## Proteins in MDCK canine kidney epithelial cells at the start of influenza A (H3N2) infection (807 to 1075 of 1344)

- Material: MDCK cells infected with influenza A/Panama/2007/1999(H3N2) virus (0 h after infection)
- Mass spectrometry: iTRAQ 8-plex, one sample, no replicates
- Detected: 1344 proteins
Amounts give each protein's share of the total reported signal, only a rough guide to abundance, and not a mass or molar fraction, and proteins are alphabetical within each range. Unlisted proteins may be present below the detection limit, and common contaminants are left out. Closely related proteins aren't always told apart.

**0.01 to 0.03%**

| symbol | name |
| --- | --- |
| ABCF2 | Uncharacterized protein |
| ACADM | Medium-chain specific acyl-CoA dehydrogenase, mitochondrial |
| ACIN1 | Apoptotic chromatin condensation inducer 1 |
| ACSF2 | Acyl-CoA synthetase family member 2 |
| ACSL1 | Acyl-CoA synthetase long chain family member 1 |
| ACSS1 | Acetyl-coenzyme A synthetase |
| ADK | Adenosine kinase |
| ADPGK | ADP dependent glucokinase |
| AFG3L2 | AFG3 like matrix AAA peptidase subunit 2 |
| AGR2 | Anterior gradient 2, protein disulphide isomerase family member |
| AHCY | Adenosylhomocysteinase |
| AIFM1 | Apoptosis inducing factor mitochondria associated 1 |
| ALDH18A1 | Delta-1-pyrroline-5-carboxylate synthase |
| ALDH1L1 | Aldehyde dehydrogenase 1 family member L1 |
| ANLN | Anillin actin binding protein |
| AP1G1 | AP-1 complex subunit gamma |
| AP1M2 | AP-1 complex subunit mu-2 |
| ARFIP1 | ADP ribosylation factor interacting protein 1 |
| ARMC10 | Armadillo repeat containing 10 |
| ASNA1 |  |
| ATAD3A | ATPase family AAA domain containing 3A |
| ATP1B3 | Sodium/potassium-transporting ATPase subunit beta |
| ATP6V0D1 | V-type proton ATPase subunit |
| ATP6V1E1 | Uncharacterized protein |
| BAX | Apoptosis regulator Bax |
| BCL2L2 | Poly(A) binding protein nuclear 1 |
| BST2 | Bone marrow stromal antigen 2 type 2 |
| CACYBP | Calcyclin-binding protein |
| CAVIN3 | Caveolae associated protein 3 |
| Cbx3 | Uncharacterized protein |
| CCAR1 | Cell division cycle and apoptosis regulator 1 |
| CCDC6 | Coiled-coil domain containing 6 |
| CD2AP | CD2 associated protein |
| CDC37 | Hsp90 chaperone protein kinase-targeting subunit |
| CDH17 | Cadherin 17 |
| CDK1 | Cyclin dependent kinase 1 |
| CDKL3 | Serine/threonine-protein phosphatase |
| CEP43 | Centrosomal protein 43 |
| CILK1 | Ciliosis associated kinase 1 |
| CISD2 | CDGSH iron sulfur domain 2 |
| CKAP5 | Cytoskeleton associated protein 5 |
| CNN3 | Calponin |
| CNPY2 | Saposin B-type domain-containing protein |
| COPB1 | Coatomer subunit beta |
| COPS3 | COP9 signalosome complex subunit 3 |
| Copz1 | Coatomer subunit zeta |
| CPD | Carboxypeptidase D |
| CPT2 | Carnitine palmitoyltransferase 2 |
| CRK | CRK proto-onco, adaptor protein |
| CRYM | Ketimine reductase mu-crystallin |
| CSRP1 | Cysteine and glycine rich protein 1 |
| CTNNBL1 | Catenin beta like 1 |
| CTPS1 | CTP synthase |
| DAO | D-amino acid oxidase |
| DBT | Dihydrolipoamide acetyltransferase component of pyruvate dehydrogenase complex |
| DDOST | Dolichyl-diphosphooligosaccharide--protein glycosyltransferase 48 kDa subunit |
| DEK | DEK proto-onco |
| DIABLO | Diablo homolog, mitochondrial |
| DIAPH2 | Diaphanous related formin 2 |
| DKFZp459C244 | Serine/threonine-protein phosphatase |
| DLST | Dihydrolipoyllysine-residue succinyltransferase component of 2-oxoglutarate dehydrogenase complex, mitochondrial |
| DNAJC13 | DnaJ heat shock protein family (Hsp40) member C13 |
| DPM1 | Dolichol-phosphate mannosyltransferase subunit 1 |
| DSG3 | Desmoglein 2 |
| ECPAS | Ecm29 proteasome adaptor and scaffold |
| EHD2 | EH domain containing 2 |
| EHD4 | EH domain containing 4 |
| EIF2AK2 | Eukaryotic translation initiation factor 2-alpha kinase 2 |
| EIF2S2 | Eukaryotic translation initiation factor 2 subunit beta |
| Eif3e | Eukaryotic translation initiation factor 3 subunit E |
| EIF3G | Eukaryotic translation initiation factor 3 subunit G |
| EIF3J | Eukaryotic translation initiation factor 3 30 kDa subunit |
| EIF4A3 | RNA helicase |
| EMID1 | EWS RNA binding protein 1 |
| ENO3 | 2-phospho-D-glycerate hydro-lyase |
| EPS8 | Epidermal growth factor receptor pathway substrate 8 |
| EPS8L2 | EPS8 like 2 |
| ERAP1 | Aminopeptidase |
| ERGIC1 | Endoplasmic reticulum-golgi intermediate compartment 1 |
| erh | Enhancer of rudimentary homolog |
| EXOC5 | Exocyst complex component 5 |
| FEN1 | Flap endonuclease 1 |
| FSCN1 | Fascin actin-bundling protein 1 |
| FTH1 | Ferritin |
| GATD3A | Uncharacterized protein |
| GCN1 | GCN1 activator of EIF2AK4 |
| GEMIN5 | Gem nuclear organelle associated protein 5 |
| GFM1 | Elongation factor G, mitochondrial |
| GGH | Folate gamma-glutamyl hydrolase |
| GLG1 | Golgi apparatus protein 1 |
| GNS | N-acetylglucosamine-6-sulfatase |
| GOLM1 | Golgi membrane protein 1 |
| GPD2 | Glycerol-3-phosphate dehydrogenase |
| GPIIIa | Integrin beta |
| GSPT2 | G1 to S phase transition 2 |
| GSR | Glutathione-disulfide reductase |
| GSTT4 | Glutathione transferase |
| H2AFX | Histone H2A |
| HAT1 | Histone acetyltransferase type B catalytic subunit |
| HDLBP | High density lipoprotein binding protein |
| HIBADH | 3-hydroxyisobutyrate dehydrogenase |
| HMGCL | 3-hydroxy-3-methylglutarate-CoA lyase |
| HMOX2 | Heme oxygenase (biliverdin-producing) |
| HNRNPAB | Heteroous nuclear ribonucleoprotein A/B |
| HP1BP3 | Heterochromatin protein 1-binding protein 3 |
| HTRA1 | HtrA serine peptidase 1 |
| HUWE1 | HECT-type E3 ubiquitin transferase |
| IARS2 | Isoleucyl-tRNA synthetase |
| IDE | Insulin-degrading protein enzyme 15b |
| IK | IK cytokine |
| ILKAP | ILK associated serine/threonine phosphatase |
| IMPA1 | Inositol-1-monophosphatase |
| ISCU | Iron-sulfur cluster assembly enzyme |
| ITGAV | Integrin subunit alpha V |
| ITGB6 | Integrin beta |
| J9P581 | Eukaryotic peptide chain release factor subunit 1 |
| KCNH7 | RNA helicase |
| KIF5B | Kinesin-like protein |
| LAMB3 | Laminin subunit beta 3 |
| LAMP2 | Lysosomal associated membrane protein 2 |
| LOC100026503 | Splicing factor 3B subunit 5 |
| LOC101162540 | Ras-related protein Rab-14 |
| LOC101346403 | Nascent polypeptide associated complex subunit alpha 2 |
| LOC101347799 | Proteasome subunit alpha type |
| LOC101359509 | Structural maintenance of chromosomes protein |
| LOC111140931 | Activated RNA polymerase II transcriptional coactivator p15 |
| LOC111141906 | RNA binding motif protein 39 |
| LOC111142047 | Nucleosome assembly protein 1 like 1 |
| LOC111145345 | Secretion associated Ras related GTPase 1A |
| LOC111151396 | Platelet-activating factor acetylhydrolase IB subunit alpha |
| LOC111153155 | FACT complex subunit |
| LOC111154409 | Serine/threonine-protein phosphatase 2A 55 kDa regulatory subunit B |
| LOC111158601 | Splicing factor 45 |
| LOC111158984 | 40S ribosomal protein SA |
| LOC111160003 | Phosphatidylinositol transfer protein beta |
| LOC111160031 | Splicing factor 3a subunit 1 |
| LOC609365 | Uncharacterized protein |
| LRPAP1 | LDL receptor related protein associated protein 1 |
| LSM8 | U6 snRNA-associated Sm-like protein LSm8 |
| MAN2B1 | Alpha-mannosidase |
| MANF | Mesencephalic astrocyte derived neurotrophic factor |
| Mapk14 | Mitogen-activated protein kinase 14 |
| MCM6 | DNA replication licensing factor MCM6 |
| MCM7 | DNA replication licensing factor MCM7 |
| MTDH | Metadherin |
| MUC1 | Mucin 1, cell surface associated |
| MYO1E | Myosin IE |
| NAMPT | Nicotinamide phosphoribosyltransferase |
| NARS1 | Asparagine--tRNA ligase |
| NDUFA13 | NADH dehydrogenase [ubiquinone] 1 alpha subcomplex subunit 13 |
| NDUFB5 | Complex I-SGDH |
| NDUFS1 | NADH-ubiquinone oxidoreductase 75 kDa subunit, mitochondrial |
| NDUFS6 | NADH:ubiquinone oxidoreductase subunit S6 |
| NIPSNAP2 | Nipsnap homolog 2 |
| NOP2 | NOP2 nucleolar protein |
| NRDC | Nardilysin convertase |
| NSF | Vesicle-fusing ATPase |
| NUCB2 | Nucleobindin 2 |
| NUDT5 | Nudix hydrolase 5 |
| NUFIP2 | Nuclear FMR1 interacting protein 2 |
| OGA | O-GlcNAcase |
| OXSR1 | Non-specific serine/threonine protein kinase |
| P4HA1 | Procollagen-proline 4-dioxygenase |
| PARP1 |  |
| PDHX | Dihydrolipoamide acetyltransferase component of pyruvate dehydrogenase complex |
| PDIA5 | Protein disulfide isomerase family A member 5 |
| PDLIM5 | PDZ and LIM domain 5 |
| PEA15 | 15 kDa phosphoprotein enriched in astrocytes |
| PFDN4 | Prefoldin subunit 4 |
| PHPT1 | 14 kDa phosphohistidine phosphatase |
| PHYHIPL | Phytanoyl-CoA 2-hydroxylase interacting protein like |
| PICALM | Phosphatidylinositol binding clathrin assembly protein |
| PITRM1 | Pitrilysin metalloproteinase 1 |
| PLIN3 | Perilipin |
| PLXNB2 | Plexin B2 |
| PML | PML nuclear body scaffold |
| POLR2B | DNA-directed RNA polymerase subunit beta |
| PPAT | Amidophosphoribosyltransferase |
| PPP1R12A | Protein phosphatase 1 regulatory subunit |
| PPP1R7 | Protein phosphatase 1 regulatory subunit 7 |
| PRDX4 | Peroxiredoxin 4 |
| PRMT1 | Protein arginine methyltransferase 1 |
| PRPF4 | Pre-mRNA processing factor 4 |
| PRPF6 | PRP6 homolog |
| PRPSAP1 | Phosphoribosyl pyrophosphate synthetase associated protein 1 |
| PRRC2C | Proline rich coiled-coil 2C |
| PSIP1 | PC4 and SFRS1 interacting protein 1 |
| PSMD4 | 26S proteasome non-ATPase regulatory subunit 4 |
| PSMD8 | 26S proteasome non-ATPase regulatory subunit 8 |
| PSPC1 | Paraspeckle component 1 |
| PTPN11 | Tyrosine-protein phosphatase non-receptor type |
| PURA | Purine rich element binding protein A |
| PXN | Paxillin |
| Q69FG5 | Catechol O-methyltransferase |
| RAB6A | RAB6A, member RAS onco family |
| RALB | Small monomeric GTPase |
| RALY | RALY heteroous nuclear ribonucleoprotein |
| RANBP1 | RAN binding protein 1 |
| RANGAP1 | Ran GTPase activating protein 1 |
| RBKS | Ribokinase |
| RENBP | N-acylglucosamine 2-epimerase |
| RPL18 | Ribosomal protein L18 |
| RPN2 | Dolichyl-diphosphooligosaccharide--protein glycosyltransferase subunit 2 |
| RPS27 | 40S ribosomal protein S27 |
| RSU1 | Ras suppressor protein 1 |
| S100A5 | Metastasin |
| SAMD9L | Sterile alpha motif domain containing 9 like |
| SAMM50 | SAMM50 sorting and assembly machinery component |
| SCFD1 | Sec1 family domain containing 1 |
| SEC11A | Signal peptidase complex catalytic subunit SEC11 |
| SEC14L2 | Uncharacterized protein |
| SEC31A | SEC31 homolog A, COPII coat complex component |
| SEC61A1 | Protein transport protein Sec61 subunit alpha isoform 1 |
| SEC62 | Translocation protein SEC62 |
| SELENBP1 | Selenium binding protein 1 |
| SEPTIN8 | Septin-8 |
| SERPINB6 | Serpin family B member 6 |
| SERPINB8 | Serpin family B member 8 |
| SLC25A1 | Solute carrier family 25 member 1 |
| SLC25A10 | Uncharacterized protein |
| SLC25A11 | Solute carrier family 25 member 11 |
| SMARCA5 | SWI/SNF related, matrix associated, actin dependent regulator of chromatin, subfamily a, member 5 |
| SMU1 | SMU1 DNA replication regulator and spliceosomal factor |
| SNRNP70 | U1 small nuclear ribonucleoprotein 70 kDa |
| SNRPB2 | Small nuclear ribonucleoprotein polypeptide B2 |
| SNX1 | Sorting nexin-1 |
| SNX12 | PX domain-containing protein |
| SNX6 | Sorting nexin 6 |
| SORBS2 | Sorbin and SH3 domain containing 2 |
| SRP68 | Signal recognition particle subunit SRP68 |
| SRPRA | Signal recognition particle receptor subunit alpha |
| STAT1 | Signal transducer and activator of transcription |
| STAU1 | Staufen double-stranded RNA binding protein 1 |
| STOM | Erythrocyte band 7 integral membrane protein stomatin |
| SYNE2 | Spectrin repeat containing nuclear envelope protein 2 |
| TBCB | Tubulin folding cofactor B |
| TFAM | Transcription factor A, mitochondrial |
| TFRC | Transferrin receptor protein 1 |
| THOP1 | Thimet oligopeptidase 1 |
| TJP2 | Tight junction protein ZO-2 |
| TMED5 | Transmembrane emp24 domain-containing protein 5 |
| TMEM132B | Acetoacetyl-CoA synthetase |
| TMEM43 | Transmembrane protein 43 |
| TNPO1 | Transportin 1 |
| TNRC6B | Trinucleotide repeat containing adaptor 6B |
| TNS1 | Tensin 1 |
| TOMM70 | Translocase of outer mitochondrial membrane 70 |
| TOR1AIP1 | Torsin 1A interacting protein 1 |
| TPM1 | Tropomyosin 1 |
| TPMT | Thiopurine S-methyltransferase |
| TPR | Nucleoprotein TPR |
| TRA2B | Transformer 2 beta homolog |
| TRNT1 | tRNA nucleotidyl transferase 1 |
| TTC37 | Tetratricopeptide repeat domain 37 |
| TUBB6 | Tubulin beta chain |
| TXNRD1 | Thioredoxin-disulfide reductase |
| U2SURP | U2 snRNP associated SURP domain containing |
| UBAP2L | Ubiquitin associated protein 2 like |
| UCHL3 | Ubiquitinyl hydrolase 1 |
| UGGT1 | UDP-glucose glycoprotein glucosyltransferase 1 |
| UMPS | OMPdecase |
| UNC45A | Unc-45 myosin chaperone A |
| USO1 | General vesicular transport factor p115 |
| USP14 | Ubiquitin carboxyl-terminal hydrolase |
| VPS26A | VPS26, retromer complex component A |
| VPS4B | Vesicle-fusing ATPase |
| YWHAG | Tyrosine 3-monooxygenase/tryptophan 5-monooxygenase activation protein gamma |
| ZMPSTE24 | CAAX prenyl protease |
| ZNF326 | Zinc finger protein 326 |